== Central carbon metabolites in liver of vehicle-treated PkmΔDRE male mice ==

These mice carry a CRISPR deletion of an intronic dioxin response element in the pyruvate kinase (Pkm) gene, on a C57BL/6N background. In normal mice the aryl hydrocarbon receptor binds this element to switch Pkm splicing toward the PKM2 isoform after dioxin exposure. Here the mutant males received only sesame oil vehicle by gavage every four days for 28 days. Liver extracts were profiled for central carbon metabolites by ion-pairing LC-MS in negative mode.

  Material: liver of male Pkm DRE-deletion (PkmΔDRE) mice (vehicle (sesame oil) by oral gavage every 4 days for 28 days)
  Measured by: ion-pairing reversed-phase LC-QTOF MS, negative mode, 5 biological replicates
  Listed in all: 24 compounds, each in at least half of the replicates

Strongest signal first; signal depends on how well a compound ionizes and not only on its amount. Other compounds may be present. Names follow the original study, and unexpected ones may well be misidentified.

  Glutathione
  Malic acid
  Glutathione disulfide
  Fructose 6-phosphate or Glucose 6-phosphate
  Glutamic acid
  Xylulose 5-phosphate or Ribose 5-phosphate or Ribulose 5-phosphate
  Succinic acid
  Fumaric acid
  Sedoheptulose 7-phosphate
  cis-Aconitic acid
  Serine
  Aspartic acid
  Pyruvic acid
  Glutamine
  Lactic acid
  Citric acid
  6-Phosphogluconic acid
  2-Oxoglutaric acid
  Glycine
  Phosphoenolpyruvic acid
  Dihydroxyacetone phosphate
  2-Phosphoglyceric acid or 3-Phosphoglyceric acid
  Erythrose 4-phosphate
  Oxaloacetic acid

Glutathione and malate lead the list, followed by oxidized glutathione and the hexose phosphates. Co-eluting isomers, such as the pentose phosphates, are reported as one combined entry. Electrospray response differs between compounds, so the ranking does not give true concentrations.